Proteome of the androgenic gland of the Chinese mitten crab (Eriocheir sinensis) [1-164 of 1647]

The androgenic gland is a male-specific endocrine organ of decapod crustaceans, attached to the sperm ducts, that drives male sexual differentiation and maintains male traits through its secreted hormone. Androgenic glands from Chinese mitten crabs were ground in liquid nitrogen, lysed, digested and analysed by tandem mass tag LC-MS/MS. Proteins were identified against a database built from the crab's genome.

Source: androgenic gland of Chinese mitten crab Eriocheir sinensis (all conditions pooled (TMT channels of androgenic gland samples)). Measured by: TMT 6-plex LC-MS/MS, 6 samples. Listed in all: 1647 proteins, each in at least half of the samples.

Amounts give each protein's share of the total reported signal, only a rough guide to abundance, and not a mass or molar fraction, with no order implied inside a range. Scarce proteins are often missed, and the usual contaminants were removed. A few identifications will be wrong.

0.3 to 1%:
{"id": "alpha-Spec", "protein": "Spectrin alpha chain", "matched_species": "Drosophila melanogaster"}
{"id": "Arf102F", "protein": "ADP-ribosylation factor 2", "matched_species": "Drosophila melanogaster"}
{"id": "beta-Spec", "protein": "Spectrin beta chain", "matched_species": "Drosophila melanogaster"}
{"id": "CCG015180.1", "protein": "Hemocyanin B chain", "matched_species": "Panulirus interruptus"}
{"id": "CCG016158.1", "protein": "Hemocyanin subunit 2", "matched_species": "Carcinus aestuarii"}
{"id": "CCG025425.1", "protein": "Superoxide dismutase", "matched_species": ""}
{"id": "CCG028442.2", "protein": "hypothetical protein, conserved", "matched_species": ""}
{"id": "CCG036567.1", "protein": "Tubulin beta-1 chain", "matched_species": "Manduca sexta"}
{"id": "CCG039946.4", "protein": "Hemolymph clottable protein", "matched_species": "Penaeus monodon"}
{"id": "CCG042000.1", "protein": "Beta-1,3-glucan-binding protein", "matched_species": "Litopenaeus vannamei"}
{"id": "CCG043975.1", "protein": "Actin, clone 403", "matched_species": "Artemia sp."}
{"id": "CCG044825.1", "protein": "", "matched_species": ""}
{"id": "CCG047876.1", "protein": "uncharacterized protein LOC104656056", "matched_species": ""}
{"id": "CCG048223.1", "protein": "", "matched_species": ""}
{"id": "CCG061558.2", "protein": "", "matched_species": ""}
{"id": "Chc", "protein": "Clathrin heavy chain", "matched_species": "Drosophila melanogaster"}
{"id": "Ddx4", "protein": "Probable ATP-dependent RNA helicase DDX4", "matched_species": "Mus musculus"}
{"id": "Dpp3", "protein": "Dipeptidyl peptidase 3", "matched_species": "Rattus norvegicus"}
{"id": "eef1a", "protein": "Elongation factor 1-alpha", "matched_species": "Danio rerio"}
{"id": "Fbn1", "protein": "Fibrillin-1", "matched_species": "Mus musculus"}
{"id": "gnb2l1", "protein": "Guanine nucleotide-binding protein subunit beta-2-like 1", "matched_species": "Danio rerio"}
{"id": "GSTM1", "protein": "Glutathione S-transferase Mu 1", "matched_species": "Macaca fascicularis"}
{"id": "Hsc70-3", "protein": "Heat shock 70 kDa protein cognate 3", "matched_species": "Drosophila melanogaster"}
{"id": "hsc71", "protein": "Heat shock cognate 70 kDa protein", "matched_species": "Oncorhynchus mykiss"}
{"id": "HSP90AA1", "protein": "Heat shock protein HSP 90-alpha", "matched_species": "Oryctolagus cuniculus"}
{"id": "Hsp90b1", "protein": "Endoplasmin", "matched_species": "Rattus norvegicus"}
{"id": "hyi", "protein": "Putative hydroxypyruvate isomerase", "matched_species": "Xenopus laevis"}
{"id": "Mhc", "protein": "Myosin heavy chain, muscle", "matched_species": "Drosophila melanogaster"}
{"id": "PDIA3", "protein": "Protein disulfide-isomerase A3", "matched_species": "Gallus gallus"}
{"id": "scaffold_11365_unigene_1", "protein": "Tubulin alpha-1 chain", "matched_species": "Homarus americanus"}
{"id": "SMC3", "protein": "Structural maintenance of chromosomes protein 3", "matched_species": "Pongo abelii"}
{"id": "TOP2", "protein": "DNA topoisomerase 2", "matched_species": "Bombyx mori"}
{"id": "TTN", "protein": "Titin", "matched_species": "Homo sapiens"}
{"id": "Uba1", "protein": "Ubiquitin-like modifier-activating enzyme 1", "matched_species": "Rattus norvegicus"}
{"id": "Uggt1", "protein": "UDP-glucose:glycoprotein glucosyltransferase 1", "matched_species": "Rattus norvegicus"}
{"id": "zip", "protein": "Myosin heavy chain, non-muscle", "matched_species": "Drosophila melanogaster"}

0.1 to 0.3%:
{"gene_or_accession": "14-3-3epsilon", "protein": "2014/3/3 protein epsilon", "organism": "Drosophila melanogaster"}
{"gene_or_accession": "A1m", "protein": "Alpha-1-macroglobulin", "organism": "Rattus norvegicus"}
{"gene_or_accession": "AAEL000109", "protein": "Enolase-phosphatase E1", "organism": "Aedes aegypti"}
{"gene_or_accession": "ACSL4", "protein": "Long-chain-fatty-acidCoA ligase 4", "organism": "Homo sapiens"}
{"gene_or_accession": "ade5", "protein": "Multifunctional protein ADE2", "organism": "Drosophila melanogaster"}
{"gene_or_accession": "ahcy-a", "protein": "Adenosylhomocysteinase A", "organism": "Xenopus laevis"}
{"gene_or_accession": "Akr1b7", "protein": "Aldose reductase-related protein 1", "organism": "Mus musculus"}
{"gene_or_accession": "Ald", "protein": "Fructose-bisphosphate aldolase", "organism": "Drosophila melanogaster"}
{"gene_or_accession": "aldh1l1", "protein": "Cytosolic 10-formyltetrahydrofolate dehydrogenase", "organism": "Xenopus laevis"}
{"gene_or_accession": "Ank3", "protein": "Ankyrin-3", "organism": "Mus musculus"}
{"gene_or_accession": "ANXA11", "protein": "Annexin A11", "organism": "Homo sapiens"}
{"gene_or_accession": "ARFGEF1", "protein": "Brefeldin A-inhibited guanine nucleotide-exchange protein 1", "organism": "Homo sapiens"}
{"gene_or_accession": "ATP5A1", "protein": "ATP synthase subunit alpha, mitochondrial", "organism": "Pongo abelii"}
{"gene_or_accession": "Atp5b", "protein": "ATP synthase subunit beta, mitochondrial", "organism": "Rattus norvegicus"}
{"gene_or_accession": "bai", "protein": "Transmembrane emp24 domain-containing protein bai", "organism": "Drosophila mojavensis"}
{"gene_or_accession": "banf1", "protein": "Barrier-to-autointegration factor", "organism": "Danio rerio"}
{"gene_or_accession": "C05D11.1", "protein": "Uncharacterized protein C05D11.1", "organism": "Caenorhabditis elegans"}
{"gene_or_accession": "Ca-P60A", "protein": "Calcium-transporting ATPase sarcoplasmic/endoplasmic reticulum type", "organism": "Anopheles gambiae"}
{"gene_or_accession": "calua", "protein": "Calumenin-A", "organism": "Danio rerio"}
{"gene_or_accession": "CAP1", "protein": "Adenylyl cyclase-associated protein 1", "organism": "Homo sapiens"}
{"gene_or_accession": "CCG005550.1", "protein": "Heat shock 70 kDa protein 1", "organism": "Oryzias latipes"}
{"gene_or_accession": "CCG006707.2", "protein": "", "organism": ""}
{"gene_or_accession": "CCG012927.1", "protein": "Polyubiquitin", "organism": "Cricetulus griseus"}
{"gene_or_accession": "CCG015181.3", "protein": "Hemocyanin A chain", "organism": "Panulirus interruptus"}
{"gene_or_accession": "CCG015287.1", "protein": "myosin-9 isoform X2", "organism": ""}
{"gene_or_accession": "CCG018374.1", "protein": "", "organism": ""}
{"gene_or_accession": "CCG024028.1", "protein": "Tubulin beta chain", "organism": "Lytechinus pictus"}
{"gene_or_accession": "CCG028246.1", "protein": "M protein, serotype 24-like", "organism": ""}
{"gene_or_accession": "CCG029080.1", "protein": "Elongation factor 1-beta", "organism": "Artemia salina"}
{"gene_or_accession": "CCG034561.3", "protein": "Tubulin beta-2 chain", "organism": "Homarus americanus"}
{"gene_or_accession": "CCG038311.1", "protein": "Crustacean calcium-binding protein 23", "organism": "Orconectes limosus"}
{"gene_or_accession": "CCG039395.1", "protein": "26S protease regulatory subunit 6B", "organism": "Manduca sexta"}
{"gene_or_accession": "CCG044983.1", "protein": "Glutaminefructose-6-phosphate aminotransferase", "organism": ""}
{"gene_or_accession": "CCG052473.1", "protein": "Actin, muscle", "organism": "Manduca sexta"}
{"gene_or_accession": "CCG055964.2", "protein": "", "organism": ""}
{"gene_or_accession": "CCG067289.1", "protein": "Elongation factor 1-gamma", "organism": "Artemia salina"}
{"gene_or_accession": "CCG070144.1", "protein": "Isocitrate dehydrogenase", "organism": ""}
{"gene_or_accession": "CCG079216.1", "protein": "uncharacterized protein LOC103577079", "organism": ""}
{"gene_or_accession": "CCT5", "protein": "T-complex protein 1 subunit epsilon", "organism": "Macaca fascicularis"}
{"gene_or_accession": "Cct6a", "protein": "T-complex protein 1 subunit zeta", "organism": "Mus musculus"}
{"gene_or_accession": "CLIP1", "protein": "CAP-Gly domain-containing linker protein 1", "organism": "Homo sapiens"}
{"gene_or_accession": "COPA", "protein": "Coatomer subunit alpha", "organism": "Homo sapiens"}
{"gene_or_accession": "COPB1", "protein": "Coatomer subunit beta", "organism": "Gallus gallus"}
{"gene_or_accession": "Copb2", "protein": "Coatomer subunit beta", "organism": "Rattus norvegicus"}
{"gene_or_accession": "Copg2", "protein": "Coatomer subunit gamma-2", "organism": "Rattus norvegicus"}
{"gene_or_accession": "Cp1", "protein": "Cathepsin L", "organism": "Drosophila melanogaster"}
{"gene_or_accession": "CPAMD8", "protein": "C3 and PZP-like alpha-2-macroglobulin domain-containing protein 8", "organism": "Homo sapiens"}
{"gene_or_accession": "crt", "protein": "Calreticulin", "organism": "Bombyx mori"}
{"gene_or_accession": "CTSA", "protein": "Lysosomal protective protein", "organism": "Homo sapiens"}
{"gene_or_accession": "CTSC", "protein": "Dipeptidyl peptidase 1", "organism": "Homo sapiens"}
{"gene_or_accession": "Ddx5", "protein": "Probable ATP-dependent RNA helicase DDX5", "organism": "Mus musculus"}
{"gene_or_accession": "DNM1L", "protein": "Dynamin-1-like protein", "organism": "Homo sapiens"}
{"gene_or_accession": "Dsp1", "protein": "High mobility group protein DSP1", "organism": "Drosophila melanogaster"}
{"gene_or_accession": "EIF4A1", "protein": "Eukaryotic initiation factor 4A-I", "organism": "Oryctolagus cuniculus"}
{"gene_or_accession": "FAS2", "protein": "Fasciclin-2", "organism": "Schistocerca americana"}
{"gene_or_accession": "fax", "protein": "Failed axon connections", "organism": "Drosophila melanogaster"}
{"gene_or_accession": "FKBP4", "protein": "Peptidyl-prolyl cis-trans isomerase FKBP4", "organism": "Homo sapiens"}
{"gene_or_accession": "FUBP3", "protein": "Far upstream element-binding protein 3", "organism": "Homo sapiens"}
{"gene_or_accession": "Gdh", "protein": "Glutamate dehydrogenase, mitochondrial", "organism": "Drosophila melanogaster"}
{"gene_or_accession": "GlyP", "protein": "Glycogen phosphorylase", "organism": "Drosophila melanogaster"}
{"gene_or_accession": "GMDS", "protein": "GDP-mannose 4,6 dehydratase", "organism": "Cricetulus griseus"}
{"gene_or_accession": "GOT1", "protein": "Aspartate aminotransferase, cytoplasmic", "organism": "Gallus gallus"}
{"gene_or_accession": "H2A.F/Z", "protein": "Histone H2A.V", "organism": "Strongylocentrotus purpuratus"}
{"gene_or_accession": "Hdlbp", "protein": "Vigilin", "organism": "Mus musculus"}
{"gene_or_accession": "HHF1", "protein": "Histone H4", "organism": "Tetrahymena thermophila"}
{"gene_or_accession": "Hnrnpul1", "protein": "Heterogeneous nuclear ribonucleoprotein U-like protein 1", "organism": "Mus musculus"}
{"gene_or_accession": "HRP65", "protein": "Hrp65 protein", "organism": "Chironomus tentans"}
{"gene_or_accession": "HSP110", "protein": "97 kDa heat shock protein", "organism": "Strongylocentrotus franciscanus"}
{"gene_or_accession": "Hsp60", "protein": "60 kDa heat shock protein, mitochondrial", "organism": "Drosophila melanogaster"}
{"gene_or_accession": "hts", "protein": "Protein hu-li tai shao", "organism": "Drosophila melanogaster"}
{"gene_or_accession": "LanB1", "protein": "Laminin subunit beta-1", "organism": "Drosophila melanogaster"}
{"gene_or_accession": "LanB2", "protein": "Laminin subunit gamma-1", "organism": "Drosophila melanogaster"}
{"gene_or_accession": "Lrp2", "protein": "Low-density lipoprotein receptor-related protein 2", "organism": "Rattus norvegicus"}
{"gene_or_accession": "MFAP4", "protein": "Microfibril-associated glycoprotein 4", "organism": "Homo sapiens"}
{"gene_or_accession": "Moe", "protein": "Moesin/ezrin/radixin homolog 1", "organism": "Drosophila pseudoobscura"}
{"gene_or_accession": "Mp20", "protein": "Muscle-specific protein 20", "organism": "Drosophila melanogaster"}
{"gene_or_accession": "New022635.1", "protein": "Transferrin", "organism": "Blaberus discoidalis"}
{"gene_or_accession": "New033021.1", "protein": "VWA domain CoxE-like protein", "organism": ""}
{"gene_or_accession": "Nid1", "protein": "Nidogen-1", "organism": "Mus musculus"}
{"gene_or_accession": "Npepps", "protein": "Puromycin-sensitive aminopeptidase", "organism": "Mus musculus"}
{"gene_or_accession": "Nrg", "protein": "Neuroglian", "organism": "Drosophila melanogaster"}
{"gene_or_accession": "Pabpc1", "protein": "Polyadenylate-binding protein 1", "organism": "Mus musculus"}
{"gene_or_accession": "PARK7", "protein": "Protein deglycase DJ-1", "organism": "Homo sapiens"}
{"gene_or_accession": "PCNA", "protein": "Proliferating cell nuclear antigen", "organism": "Bombyx mori"}
{"gene_or_accession": "PDCD6IP", "protein": "Programmed cell death 6-interacting protein", "organism": "Homo sapiens"}
{"gene_or_accession": "Pdia6", "protein": "Protein disulfide-isomerase A6", "organism": "Rattus norvegicus"}
{"gene_or_accession": "pgant6", "protein": "N-acetylgalactosaminyltransferase 6", "organism": "Drosophila melanogaster"}
{"gene_or_accession": "Pgi", "protein": "Glucose-6-phosphate isomerase", "organism": "Drosophila yakuba"}
{"gene_or_accession": "Pgk", "protein": "Phosphoglycerate kinase", "organism": "Drosophila melanogaster"}
{"gene_or_accession": "PGM1", "protein": "Phosphoglucomutase-1", "organism": "Homo sapiens"}
{"gene_or_accession": "PHB", "protein": "Prohibitin", "organism": "Gallus gallus"}
{"gene_or_accession": "piwil1", "protein": "Piwi-like protein 1", "organism": "Danio rerio"}
{"gene_or_accession": "PLS3", "protein": "Plastin-3", "organism": "Cricetulus griseus"}
{"gene_or_accession": "PRDX6", "protein": "Peroxiredoxin-6", "organism": "Gallus gallus"}
{"gene_or_accession": "Prmt1", "protein": "Protein arginine N-methyltransferase 1", "organism": "Rattus norvegicus"}
{"gene_or_accession": "Psma6", "protein": "Proteasome subunit alpha type-6", "organism": "Mus musculus"}
{"gene_or_accession": "Rat1", "protein": "5-3 exoribonuclease 2 homolog", "organism": "Drosophila melanogaster"}
{"gene_or_accession": "RPA1", "protein": "Replication protein A 70 kDa DNA-binding subunit", "organism": "Homo sapiens"}
{"gene_or_accession": "RpL10A", "protein": "60S ribosomal protein L10a", "organism": "Spodoptera frugiperda"}
{"gene_or_accession": "RPL4", "protein": "60S ribosomal protein L4", "organism": "Urechis caupo"}
{"gene_or_accession": "RpL5", "protein": "60S ribosomal protein L5", "organism": "Drosophila melanogaster"}
{"gene_or_accession": "RpL9", "protein": "60S ribosomal protein L9", "organism": "Drosophila melanogaster"}
{"gene_or_accession": "RPN1", "protein": "Dolichyl-diphosphooligosaccharideprotein glycosyltransferase subunit 1", "organism": "Macaca fascicularis"}
{"gene_or_accession": "RPS6", "protein": "40S ribosomal protein S6", "organism": "Gallus gallus"}
{"gene_or_accession": "SACS", "protein": "Sacsin", "organism": "Homo sapiens"}
{"gene_or_accession": "SAMD1", "protein": "Atherin", "organism": "Oryctolagus cuniculus"}
{"gene_or_accession": "scaffold_16990_unigene_1", "protein": "Hemocyte protein-glutamine gamma-glutamyltransferase", "organism": "Tachypleus tridentatus"}
{"gene_or_accession": "sls", "protein": "Titin", "organism": "Drosophila melanogaster"}
{"gene_or_accession": "SNX2", "protein": "Sorting nexin-2", "organism": "Homo sapiens"}
{"gene_or_accession": "SPTAN1", "protein": "Spectrin alpha chain, non-erythrocytic 1", "organism": "Gallus gallus"}
{"gene_or_accession": "sqd", "protein": "RNA-binding protein squid", "organism": "Drosophila melanogaster"}
{"gene_or_accession": "Srrm2", "protein": "Serine/arginine repetitive matrix protein 2", "organism": "Mus musculus"}
{"gene_or_accession": "ST13", "protein": "Hsc70-interacting protein", "organism": "Gallus gallus"}
{"gene_or_accession": "Stag1", "protein": "Cohesin subunit SA-1", "organism": "Mus musculus"}
{"gene_or_accession": "Syne1", "protein": "Nesprin-1", "organism": "Mus musculus"}
{"gene_or_accession": "SYNE1", "protein": "Nesprin-1", "organism": "Homo sapiens"}
{"gene_or_accession": "T-cp1", "protein": "T-complex protein 1 subunit alpha", "organism": "Drosophila melanogaster"}
{"gene_or_accession": "tdrd7b", "protein": "Tudor domain-containing protein 7B", "organism": "Danio rerio"}
{"gene_or_accession": "Tktl2", "protein": "Transketolase-like protein 2", "organism": "Mus musculus"}
{"gene_or_accession": "tpi1b", "protein": "Triosephosphate isomerase B", "organism": "Danio rerio"}
{"gene_or_accession": "Tspan7", "protein": "Tetraspanin-7", "organism": "Mus musculus"}
{"gene_or_accession": "tsr", "protein": "Cofilin/actin-depolymerizing factor homolog", "organism": "Drosophila melanogaster"}
{"gene_or_accession": "TXNDC5", "protein": "Thioredoxin domain-containing protein 5", "organism": "Homo sapiens"}
{"gene_or_accession": "unc-22", "protein": "Twitchin", "organism": "Caenorhabditis elegans"}
{"gene_or_accession": "unc-52", "protein": "Basement membrane proteoglycan", "organism": "Caenorhabditis elegans"}
{"gene_or_accession": "Vat1l", "protein": "Synaptic vesicle membrane protein VAT-1 homolog-like", "organism": "Mus musculus"}
{"gene_or_accession": "VDAC2", "protein": "Voltage-dependent anion-selective channel protein 2", "organism": "Meleagris gallopavo"}
{"gene_or_accession": "Vinc", "protein": "Vinculin", "organism": "Drosophila melanogaster"}

Hemolymph proteins, including hemocyanin subunits, hemolymph clottable protein and beta-1,3-glucan-binding protein, rank near the top, so part of the profile reflects blood within the tissue. Muscle myosin heavy chain, titin and twitchin are also prominent, probably from the muscular sperm-duct wall around the gland, and very large proteins such as spectrins may rank higher than their molar abundance because summed intensity scales with protein size. The germline helicase DDX4 points to nearby reproductive tissue. Values are each protein's share of the total intensity, not absolute amounts, and the six TMT channels derive from three gland samples.